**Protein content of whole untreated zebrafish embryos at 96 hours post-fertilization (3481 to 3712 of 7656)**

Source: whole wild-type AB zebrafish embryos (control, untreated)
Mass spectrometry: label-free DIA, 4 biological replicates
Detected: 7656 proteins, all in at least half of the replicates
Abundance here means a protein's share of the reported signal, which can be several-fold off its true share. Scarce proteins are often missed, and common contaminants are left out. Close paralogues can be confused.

{"symbol": "LOC100538177", "description": "Uncharacterized protein", "share (ppm)": 20}
{"symbol": "Cul1", "description": "Cullin 1a", "share (ppm)": 20}
{"symbol": "F-spondin2", "description": "Spondin-1", "share (ppm)": 20}
{"symbol": "pcif1", "description": "mRNA (2'-O-methyladenosine-N(6)-)-methyltransferase", "share (ppm)": 20}
{"symbol": "wu:fb83e08", "description": "TAF6 RNA polymerase II, TATA box-binding protein (TBP)-associated factor", "share (ppm)": 20}
{"symbol": "bag2", "description": "BAG family molecular chaperone regulator 2", "share (ppm)": 20}
{"symbol": "CH73-123I13.4", "description": "Pyridine nucleotide-disulfide oxidoreductase domain-containing protein 2", "share (ppm)": 20}
{"symbol": "rock2b", "description": "non-specific serine/threonine protein kinase", "share (ppm)": 20}
{"symbol": "pip4k2c", "description": "Phosphatidylinositol 5-phosphate 4-kinase type-2 gamma", "share (ppm)": 20}
{"symbol": "csnk2a2b", "description": "Casein kinase 2, alpha prime polypeptide b", "share (ppm)": 20}
{"symbol": "eif2c4", "description": "Protein argonaute-4", "share (ppm)": 20}
{"symbol": "znf830", "description": "Zinc finger protein 830", "share (ppm)": 20}
{"symbol": "LOC100538266", "description": "Nucleoside diphosphate kinase", "share (ppm)": 20}
{"symbol": "im:7135982", "description": "G patch domain-containing 1", "share (ppm)": 20}
{"symbol": "phf24", "description": "PHD finger protein 24 isoform X1", "share (ppm)": 20}
{"symbol": "vil1l", "description": "Villin 1", "share (ppm)": 20}
{"symbol": "si:ch1073-459j12.1", "description": "Inactive carboxypeptidase-like protein X2 isoform X1", "share (ppm)": 20}
{"symbol": "pias4a", "description": "E3 SUMO-protein ligase PIAS4-A", "share (ppm)": 20}
{"symbol": "zgc:153113", "description": "UDP-glucuronosyltransferase", "share (ppm)": 20}
{"symbol": "abraxas2", "description": "BRISC complex subunit abraxas 2", "share (ppm)": 20}
{"symbol": "cmasa", "description": "N-acylneuraminate cytidylyltransferase A", "share (ppm)": 20}
{"symbol": "zgc:112277", "description": "Vitronectin a", "share (ppm)": 20}
{"symbol": "mab21l1/mab21l2", "description": "Putative nucleotidyltransferase MAB21L1", "share (ppm)": 20}
{"symbol": "zgc:100806", "description": "exo-alpha-sialidase", "share (ppm)": 20}
{"symbol": "wu:fc56c02", "description": "TBC1 domain family member 17 isoform X1", "share (ppm)": 20}
{"symbol": "cb410", "description": "pre-rRNA processing protein FTSJ3", "share (ppm)": 20}
{"symbol": "zgc:154087", "description": "Dehydrogenase/reductase (SDR family) member 7", "share (ppm)": 20}
{"symbol": "si:dkey-251i10.3", "description": "Si:dkey-251i10.3", "share (ppm)": 20}
{"symbol": "calub", "description": "Calumenin-B", "share (ppm)": 20}
{"symbol": "akap2", "description": "A-kinase anchor protein 2 isoform 3 (Akap2)", "share (ppm)": 20}
{"symbol": "picalma", "description": "Phosphatidylinositol-binding clathrin assembly protein isoform X1", "share (ppm)": 20}
{"symbol": "sept5b", "description": "Septin", "share (ppm)": 20}
{"symbol": "tex264a", "description": "Testis-expressed 264, ER-phagy receptor a", "share (ppm)": 20}
{"symbol": "ada2a", "description": "Adenosine deaminase 2-A", "share (ppm)": 20}
{"symbol": "adam22", "description": "Disintegrin and metalloproteinase domain-containing protein 22 isoform X5", "share (ppm)": 20}
{"symbol": "zgc:101569", "description": "Uncharacterized protein LOC449822 isoform 1", "share (ppm)": 20}
{"symbol": "usp4", "description": "ubiquitinyl hydrolase 1", "share (ppm)": 20}
{"symbol": "calb2l", "description": "Calretinin", "share (ppm)": 20}
{"symbol": "plekha5", "description": "Pleckstrin homology domain-containing family A member 5 isoform X1", "share (ppm)": 20}
{"symbol": "fi15f05", "description": "Craniofacial development protein 1", "share (ppm)": 20}
{"symbol": "si:ch73-12o23.1", "description": "Lysosomal alpha-glucosidase isoform X1", "share (ppm)": 20}
{"symbol": "nol10", "description": "Nucleolar protein 10", "share (ppm)": 20}
{"symbol": "tcerg1a", "description": "Transcription elongation regulator 1", "share (ppm)": 20}
{"symbol": "irf2bp2a", "description": "Interferon regulatory factor 2-binding protein 2-A", "share (ppm)": 20}
{"symbol": "strn3", "description": "Striatin-3 isoform X1", "share (ppm)": 20}
{"symbol": "dnajc6", "description": "Tyrosine-protein phosphatase auxilin isoform X1", "share (ppm)": 20}
{"symbol": "acot9", "description": "Acyl-CoA thioesterase 9, tandem duplicate 1", "share (ppm)": 20}
{"symbol": "GAN", "description": "Gigaxonin", "share (ppm)": 20}
{"symbol": "sec5l1", "description": "Exocyst complex component 2", "share (ppm)": 20}
{"symbol": "ptgfrn", "description": "Prostaglandin F2 receptor inhibitor", "share (ppm)": 20}
{"symbol": "cntn1a", "description": "Contactin-1a", "share (ppm)": 20}
{"symbol": "pnpt1", "description": "polyribonucleotide nucleotidyltransferase", "share (ppm)": 20}
{"symbol": "LOC100004299", "description": "Rho GTPase-activating protein 35", "share (ppm)": 20}
{"symbol": "strbp", "description": "Spermatid perinuclear RNA-binding protein", "share (ppm)": 20}
{"symbol": "cb381", "description": "Mitochondrial import receptor subunit TOM22 homolog", "share (ppm)": 19}
{"symbol": "clip2", "description": "CAP-GLY domain-containing linker protein 2", "share (ppm)": 19}
{"symbol": "stat3", "description": "Signal transducer and activator of transcription", "share (ppm)": 19}
{"symbol": "plbd1", "description": "Phospholipase B-like", "share (ppm)": 19}
{"symbol": "pogzb", "description": "Pogo transposable element with ZNF domain", "share (ppm)": 19}
{"symbol": "si:ch211-113e8.11", "description": "Si:ch211-113e8.11", "share (ppm)": 19}
{"symbol": "crip1", "description": "Cysteine-rich protein 1", "share (ppm)": 19}
{"symbol": "pcbp4", "description": "Poly(RC)-binding protein 4 isoform X1", "share (ppm)": 19}
{"symbol": "zgc:114143", "description": "Secretory carrier-associated membrane protein", "share (ppm)": 19}
{"symbol": "hdac10", "description": "Polyamine deacetylase HDAC10", "share (ppm)": 19}
{"symbol": "zgc:112290", "description": "Signal recognition particle 14 kDa protein", "share (ppm)": 19}
{"symbol": "zgc:112064", "description": "Golgi SNAP receptor complex member 1", "share (ppm)": 19}
{"symbol": "plpp7", "description": "Inactive phospholipid phosphatase 7", "share (ppm)": 19}
{"symbol": "mrps28", "description": "28S ribosomal protein S28, mitochondrial", "share (ppm)": 19}
{"symbol": "ddx6", "description": "RNA helicase", "share (ppm)": 19}
{"symbol": "rpf1", "description": "Ribosome production factor 1", "share (ppm)": 19}
{"symbol": "fi29b07", "description": "FinTRIM family, member 86", "share (ppm)": 19}
{"symbol": "zgc:66109", "description": "S-antigen", "share (ppm)": 19}
{"symbol": "cacna2d2a", "description": "Voltage-dependent calcium channel subunit alpha-2/delta-2 isoform X1", "share (ppm)": 19}
{"symbol": "zgc:112982", "description": "Uncharacterized protein isoform X1", "share (ppm)": 19}
{"symbol": "pold3", "description": "DNA polymerase delta subunit 3", "share (ppm)": 19}
{"symbol": "im:7136989", "description": "Cellular retinoic acid-binding protein 2", "share (ppm)": 19}
{"symbol": "lancl2", "description": "LanC-like protein 2", "share (ppm)": 19}
{"symbol": "med14", "description": "Mediator of RNA polymerase II transcription subunit 14", "share (ppm)": 19}
{"symbol": "fc18h09", "description": "Sp1 transcription factor", "share (ppm)": 19}
{"symbol": "si:dkey-46g23.2", "description": "Alpha-2-macroglobulin-like protein 1", "share (ppm)": 19}
{"symbol": "si:dkey-240h12.4", "description": "Death-associated protein kinase 2", "share (ppm)": 19}
{"symbol": "zgc:110773", "description": "Mannose-6-phosphate isomerase", "share (ppm)": 19}
{"symbol": "rcl1", "description": "RNA 3'-terminal phosphate cyclase-like protein isoform X1", "share (ppm)": 19}
{"symbol": "tjp2a", "description": "Tight junction protein ZO-2 isoform X1", "share (ppm)": 19}
{"symbol": "chd2", "description": "DNA helicase", "share (ppm)": 19}
{"symbol": "zgc:77032", "description": "Nucleoporin 43", "share (ppm)": 19}
{"symbol": "cb430", "description": "AP-3 complex subunit mu-1 isoform X1", "share (ppm)": 19}
{"symbol": "usp24", "description": "Ubiquitin carboxyl-terminal hydrolase 24 isoform X1", "share (ppm)": 19}
{"symbol": "si:ch211-89p3.3", "description": "non-specific serine/threonine protein kinase", "share (ppm)": 19}
{"symbol": "si:dkey-24l11.2", "description": "Si:dkey-24l11.2", "share (ppm)": 19}
{"symbol": "klc1", "description": "Kinesin light chain", "share (ppm)": 19}
{"symbol": "mb", "description": "Myoglobin", "share (ppm)": 19}
{"symbol": "nob1", "description": "RNA-binding protein NOB1", "share (ppm)": 19}
{"symbol": "col9a1a", "description": "Collagen alpha-1(IX) chain precursor", "share (ppm)": 19}
{"symbol": "si:ch211-212k18.7", "description": "Macrosialin", "share (ppm)": 19}
{"symbol": "wu:fj17f04", "description": "Palmitoyl-protein thioesterase 1 (ceroid-lipofuscinosis, neuronal 1, infantile)", "share (ppm)": 19}
{"symbol": "csnk1g1", "description": "Casein kinase I isoform gamma-1", "share (ppm)": 19}
{"symbol": "mta1", "description": "Metastasis-associated 1", "share (ppm)": 19}
{"symbol": "zgc:63643", "description": "Ras-related protein Rab-14", "share (ppm)": 19}
{"symbol": "col4a2", "description": "Collagen alpha-2(IV) chain isoform X1", "share (ppm)": 19}
{"symbol": "phf2", "description": "Lysine-specific demethylase phf2", "share (ppm)": 19}
{"symbol": "trio", "description": "Triple functional domain protein", "share (ppm)": 19}
{"symbol": "zgc:55327", "description": "Crooked neck pre-mRNA-splicing factor 1", "share (ppm)": 19}
{"symbol": "zgc:101614", "description": "Guanine nucleotide-binding protein (G protein), beta polypeptide 4b", "share (ppm)": 19}
{"symbol": "zgc:154049", "description": "Tyrosine-protein kinase", "share (ppm)": 19}
{"symbol": "zgc:158382", "description": "Family with sequence similarity 98, member B", "share (ppm)": 19}
{"symbol": "zgc:86750", "description": "Crystallin gamma EM2-6", "share (ppm)": 19}
{"symbol": "atp6v1c1b", "description": "V-type proton ATPase subunit C 1-B", "share (ppm)": 19}
{"symbol": "atp5ia", "description": "ATP synthase subunit e, mitochondrial", "share (ppm)": 19}
{"symbol": "ING3", "description": "Inhibitor of growth protein", "share (ppm)": 19}
{"symbol": "zgc:63525", "description": "Vesicle transport through interaction with t-SNAREs 1B", "share (ppm)": 19}
{"symbol": "zgc:56524", "description": "1-acyl-sn-glycerol-3-phosphate acyltransferase gamma", "share (ppm)": 19}
{"symbol": "colec12", "description": "Collectin-12", "share (ppm)": 19}
{"symbol": "sb:cb171", "description": "Arachidonate 5-lipoxygenase b, tandem duplicate 3", "share (ppm)": 19}
{"symbol": "rab18b", "description": "Ras-related protein Rab-18-B", "share (ppm)": 19}
{"symbol": "naxd", "description": "ATP-dependent (S)-NAD(P)H-hydrate dehydratase", "share (ppm)": 19}
{"symbol": "epb41", "description": "Erythrocyte membrane protein band 4.1 (Elliptocytosis 1, RH-linked)", "share (ppm)": 19}
{"symbol": "gpkow", "description": "G-patch domain and KOW motifs-containing protein", "share (ppm)": 19}
{"symbol": "slc25a36a", "description": "Solute carrier family 25 member 36-A", "share (ppm)": 19}
{"symbol": "zgc:110030", "description": "NIF3-like protein 1", "share (ppm)": 19}
{"symbol": "fhla", "description": "Fhla protein", "share (ppm)": 19}
{"symbol": "dnase1l4.2", "description": "Deoxyribonuclease", "share (ppm)": 19}
{"symbol": "dtnba", "description": "Dystrobrevin", "share (ppm)": 19}
{"symbol": "fa95c03", "description": "Follistatin-like 1b", "share (ppm)": 19}
{"symbol": "galnt2", "description": "Polypeptide N-acetylgalactosaminyltransferase", "share (ppm)": 19}
{"symbol": "rela", "description": "Transcription factor p65 isoform X1", "share (ppm)": 19}
{"symbol": "coa3a", "description": "Cytochrome c oxidase assembly factor 3 homolog, mitochondrial", "share (ppm)": 19}
{"symbol": "wu:fb19g02", "description": "Dipeptidyl peptidase 2 precursor", "share (ppm)": 19}
{"symbol": "uck2a", "description": "Uridine-cytidine kinase 2-A", "share (ppm)": 19}
{"symbol": "rca2.1", "description": "Complement receptor-like protein isoform X1", "share (ppm)": 19}
{"symbol": "zgc:153275", "description": "Succinyl-CoA:3-ketoacid-coenzyme A transferase", "share (ppm)": 19}
{"symbol": "si:dkey-159a18.3", "description": "Protein phosphatase 6, regulatory subunit 2a", "share (ppm)": 19}
{"symbol": "fb95f04", "description": "Kelch domain-containing 4", "share (ppm)": 19}
{"symbol": "fb11a07", "description": "Plasmalemma vesicle-associated protein", "share (ppm)": 19}
{"symbol": "hdlbpb", "description": "High density lipoprotein-binding protein b", "share (ppm)": 19}
{"symbol": "si:dkey-95h12.1", "description": "Si:dkey-95h12.1", "share (ppm)": 19}
{"symbol": "srgap2", "description": "SLIT-ROBO Rho GTPase-activating protein 2", "share (ppm)": 19}
{"symbol": "ints1", "description": "Integrator complex subunit 1", "share (ppm)": 19}
{"symbol": "pcmt", "description": "Protein-L-isoaspartate(D-aspartate) O-methyltransferase", "share (ppm)": 19}
{"symbol": "chchd3a", "description": "MICOS complex subunit MIC19 isoform X1", "share (ppm)": 19}
{"symbol": "TLP19", "description": "Thioredoxin domain-containing protein 12", "share (ppm)": 19}
{"symbol": "zgc:66119", "description": "RNA cytidine acetyltransferase", "share (ppm)": 19}
{"symbol": "ppp2r5ca", "description": "Serine/threonine protein phosphatase 2A regulatory subunit", "share (ppm)": 19}
{"symbol": "im:7152997", "description": "Zinc finger protein 1035", "share (ppm)": 19}
{"symbol": "ctage5", "description": "Melanoma inhibitory activity protein 3 isoform X1", "share (ppm)": 19}
{"symbol": "ca6", "description": "Carbonic anhydrase", "share (ppm)": 19}
{"symbol": "spns1", "description": "Protein spinster homolog 1", "share (ppm)": 19}
{"symbol": "wu:fb09d07", "description": "Derlin", "share (ppm)": 19}
{"symbol": "chek2", "description": "Serine/threonine-protein kinase Chk2 isoform X1", "share (ppm)": 19}
{"symbol": "zgc:101038", "description": "Coiled-coil domain containing 12", "share (ppm)": 19}
{"symbol": "nae1", "description": "NEDD8-activating enzyme E1 regulatory subunit", "share (ppm)": 19}
{"symbol": "ehd2", "description": "EH domain-containing protein 2", "share (ppm)": 19}
{"symbol": "lgals3a", "description": "Galectin", "share (ppm)": 19}
{"symbol": "zgc:123193", "description": "tRNA (adenine(58)-N(1))-methyltransferase non-catalytic subunit TRM6", "share (ppm)": 19}
{"symbol": "picalmb", "description": "Phosphatidylinositol binding clathrin assembly protein b isoform X1", "share (ppm)": 19}
{"symbol": "zgc:112329", "description": "Vacuolar protein sorting-associated protein 11 homolog", "share (ppm)": 19}
{"symbol": "mybpha", "description": "Myosin-binding protein H", "share (ppm)": 19}
{"symbol": "gnai2", "description": "Guanine nucleotide binding protein (G protein), alpha inhibiting activity polypeptide 2", "share (ppm)": 19}
{"symbol": "prrc1", "description": "Protein PRRC1", "share (ppm)": 19}
{"symbol": "zgc:171682", "description": "N-acetyl-D-glucosamine kinase", "share (ppm)": 19}
{"symbol": "zgc:172319", "description": "Trafficking protein particle complex subunit 2-like protein", "share (ppm)": 19}
{"symbol": "kdm5bb", "description": "Lysine-specific demethylase 5B-B", "share (ppm)": 19}
{"symbol": "zgc:56486", "description": "PWP1 homolog (S. cerevisiae)", "share (ppm)": 19}
{"symbol": "meaf6", "description": "Chromatin modification-related protein MEAF6", "share (ppm)": 19}
{"symbol": "plpp6", "description": "Polyisoprenoid diphosphate/phosphate phosphohydrolase PLPP6", "share (ppm)": 19}
{"symbol": "si:ch211-244c8.4", "description": "APC membrane recruitment protein 2-like", "share (ppm)": 19}
{"symbol": "slc39a7", "description": "Zinc transporter Slc39a7", "share (ppm)": 19}
{"symbol": "grk7a", "description": "Rhodopsin kinase grk7a", "share (ppm)": 19}
{"symbol": "si:dkey-283b15.4", "description": "Cytohesin-2", "share (ppm)": 19}
{"symbol": "xpo5", "description": "Exportin-5", "share (ppm)": 19}
{"symbol": "mapkapk2", "description": "non-specific serine/threonine protein kinase", "share (ppm)": 19}
{"symbol": "rps6kb1", "description": "Ribosomal protein S6 kinase", "share (ppm)": 19}
{"symbol": "LOC101886684", "description": "Glycogen debranching enzyme-like isoform X2", "share (ppm)": 19}
{"symbol": "fd05d02", "description": "non-specific serine/threonine protein kinase", "share (ppm)": 19}
{"symbol": "zgc:153243", "description": "ADP-ribosylation factor-like 14 effector protein", "share (ppm)": 19}
{"symbol": "hdgfl2", "description": "Hepatoma-derived growth factor-related protein 2", "share (ppm)": 19}
{"symbol": "ccdc6", "description": "Ccdc6b protein", "share (ppm)": 19}
{"symbol": "zgc:103478", "description": "Cysteine sulfinic acid decarboxylase", "share (ppm)": 19}
{"symbol": "hip1r", "description": "Huntingtin-interacting protein 1-related b", "share (ppm)": 19}
{"symbol": "tloc1", "description": "Translocation protein SEC62", "share (ppm)": 19}
{"symbol": "dhrs2", "description": "Dehydrogenase/reductase (SDR family) member 4", "share (ppm)": 19}
{"symbol": "exoc8", "description": "Exocyst complex component 8", "share (ppm)": 19}
{"symbol": "zgc:111945", "description": "RAB12, member RAS oncogene family", "share (ppm)": 19}
{"symbol": "im:7158043", "description": "Carboxymethylenebutenolidase homolog", "share (ppm)": 19}
{"symbol": "thoc7", "description": "THO complex subunit 7 homolog", "share (ppm)": 19}
{"symbol": "noh61", "description": "ATP-dependent RNA helicase", "share (ppm)": 19}
{"symbol": "si:dkey-29p10.4", "description": "E3 ubiquitin/ISG15 ligase TRIM25", "share (ppm)": 19}
{"symbol": "zgc:92901", "description": "Opioid-binding protein/cell adhesion molecule precursor", "share (ppm)": 19}
{"symbol": "zgc:100900", "description": "17-beta-hydroxysteroid dehydrogenase 14", "share (ppm)": 19}
{"symbol": "slc30a7", "description": "Zinc transporter 7", "share (ppm)": 19}
{"symbol": "rtn2a", "description": "Reticulon", "share (ppm)": 19}
{"symbol": "tsg101", "description": "Tumor susceptibility gene 101", "share (ppm)": 19}
{"symbol": "myo1eb", "description": "Osteoclast-stimulating factor 1", "share (ppm)": 19}
{"symbol": "fc54a06", "description": "CTR9 homolog, Paf1/RNA polymerase II complex component", "share (ppm)": 19}
{"symbol": "zgc:101117", "description": "Tubulin alpha chain", "share (ppm)": 19}
{"symbol": "c-rel", "description": "Proto-oncogene c-Rel", "share (ppm)": 18}
{"symbol": "im:7143321", "description": "Transmembrane protein 87A precursor", "share (ppm)": 18}
{"symbol": "lyrm4", "description": "LYR motif-containing protein 4", "share (ppm)": 18}
{"symbol": "fggy", "description": "FGGY carbohydrate kinase domain-containing protein", "share (ppm)": 18}
{"symbol": "sarm1", "description": "NAD(+) hydrolase SARM1", "share (ppm)": 18}
{"symbol": "zgc:63500", "description": "Interferon regulatory factor 6", "share (ppm)": 18}
{"symbol": "celf1", "description": "CUGBP Elav-like family member 1", "share (ppm)": 18}
{"symbol": "leo1", "description": "RNA polymerase-associated protein LEO1", "share (ppm)": 18}
{"symbol": "crat", "description": "Carnitine O-acetyltransferase b", "share (ppm)": 18}
{"symbol": "raph1b", "description": "Ras-associated and pleckstrin homology domains-containing protein 1 isoform X1", "share (ppm)": 18}
{"symbol": "si:ch211-160o17.2", "description": "Inositol polyphosphate 1-phosphatase", "share (ppm)": 18}
{"symbol": "zgc:77793", "description": "HEAT repeat-containing 3", "share (ppm)": 18}
{"symbol": "GORASP2", "description": "Golgi reassembly stacking protein 2, 55kDa", "share (ppm)": 18}
{"symbol": "capn1b", "description": "Calpain 1, large subunit isoform X1", "share (ppm)": 18}
{"symbol": "si:ch73-173h19.3", "description": "Si:ch73-173h19.3", "share (ppm)": 18}
{"symbol": "zgc:55491", "description": "Ankyrin repeat and MYND domain-containing protein 2", "share (ppm)": 18}
{"symbol": "chaf1a", "description": "Chromatin assembly factor 1 subunit A", "share (ppm)": 18}
{"symbol": "src", "description": "Proto-oncogene tyrosine-protein kinase Src", "share (ppm)": 18}
{"symbol": "vwa2", "description": "von Willebrand factor A domain-containing 2", "share (ppm)": 18}
{"symbol": "mapk14b/mapk14a", "description": "Mitogen-activated protein kinase 14B", "share (ppm)": 18}
{"symbol": "wu:fc43a01", "description": "coproporphyrinogen oxidase", "share (ppm)": 18}
{"symbol": "anxa13l", "description": "Annexin", "share (ppm)": 18}
{"symbol": "ubxd2", "description": "UBX domain protein 4", "share (ppm)": 18}
{"symbol": "im:6902697", "description": "Condensin complex subunit 1", "share (ppm)": 18}
{"symbol": "fb59g10", "description": "Transcription factor YY1", "share (ppm)": 18}
{"symbol": "qng1", "description": "Queuosine 5'-phosphate N-glycosylase/hydrolase", "share (ppm)": 18}
{"symbol": "zgc:123318", "description": "Protein O-glucosyltransferase 1", "share (ppm)": 18}
{"symbol": "ubash3ba", "description": "Ubiquitin-associated and SH3 domain-containing Ba", "share (ppm)": 18}
{"symbol": "phf21ab", "description": "PHD finger protein 21A isoform X1", "share (ppm)": 18}
{"symbol": "rtn6", "description": "Reticulon", "share (ppm)": 18}
{"symbol": "ciz1a", "description": "Cip1-interacting zinc finger protein isoform X1", "share (ppm)": 18}
{"symbol": "rassf2", "description": "Ras association domain family member 2a", "share (ppm)": 18}
{"symbol": "cdc42ep4b", "description": "CDC42 effector protein (Rho GTPase-binding) 4b", "share (ppm)": 18}
{"symbol": "csrp1", "description": "Cysteine and glycine-rich protein 1", "share (ppm)": 18}
{"symbol": "si:zfos-411a11.2", "description": "Cytochrome P450 2G1-like", "share (ppm)": 18}
{"symbol": "dtymk", "description": "Thymidylate kinase", "share (ppm)": 18}
{"symbol": "LOC101884357", "description": "Collagen alpha-1(XX) chain-like isoform X1", "share (ppm)": 18}